## Arabidopsis thaliana RPA1A, Replication protein A 70 kDa DNA-binding subunit A

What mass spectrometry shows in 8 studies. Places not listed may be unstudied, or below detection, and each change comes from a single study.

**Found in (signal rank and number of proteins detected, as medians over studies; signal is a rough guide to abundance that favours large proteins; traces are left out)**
shoot	no. 2000 of 5300 (2 studies, 1100 to 3000)
mature pollen	no. 2100 of 3700 (1 study)
root	no. 3200 of 6600 (3 studies, 1400 to 4200)
whole plant	no. 4200 of 10000 (1 study)
seed	no. 4700 of 7800 (1 study)

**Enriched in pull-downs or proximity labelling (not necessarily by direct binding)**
AtGRP7 RNA-bait pull-down vs empty beads [pull-downs with beads from nucleoplasmic protein extract of Arabidopsis thaliana]: 5.7-fold (n=4)
GBPL3-TurboID-3HA pull-down vs wild-type control pull-down [streptavidin pull-downs from biotin-treated 7-day-old Arabidopsis thaliana seedlings]: quantified only in GBPL3 bait (n=2)